# Felis catus A0ABI7YWJ1, ES1 protein homolog, mitochondrial

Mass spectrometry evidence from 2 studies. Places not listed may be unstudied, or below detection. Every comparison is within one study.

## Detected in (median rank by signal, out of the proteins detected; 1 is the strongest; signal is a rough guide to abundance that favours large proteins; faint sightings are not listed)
- renal medulla | no. 720 of 2400 (1 study)
- renal cortex | no. 760 of 2600 (1 study)
- brain | no. 670 of 1300 (1 study)